== Francisella tularensis katG, Catalase-peroxidase ==

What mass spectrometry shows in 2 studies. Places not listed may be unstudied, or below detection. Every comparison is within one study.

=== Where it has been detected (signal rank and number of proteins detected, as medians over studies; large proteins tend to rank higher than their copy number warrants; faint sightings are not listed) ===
* cultured cells | #400 of 1300 (1 study)

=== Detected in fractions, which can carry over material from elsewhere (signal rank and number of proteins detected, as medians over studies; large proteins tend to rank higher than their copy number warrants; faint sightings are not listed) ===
* cultured cells, membranes | #320 of 1100 (1 study)

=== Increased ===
* lpxD1 null mutant vs wild type, both at 21 °C — membrane-enriched fraction of Francisella tularensis subsp. novicida U112 cultures — 2.6× (n=3)
* lpxD1 null mutant vs wild type, both at 25 °C — membrane-enriched fraction of Francisella tularensis subsp. novicida U112 cultures — 3.9× (n=3)

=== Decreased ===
* lpxL null mutant vs wild type, both at 21 °C — membrane-enriched fraction of Francisella tularensis subsp. novicida U112 cultures — 1.7× (n=3)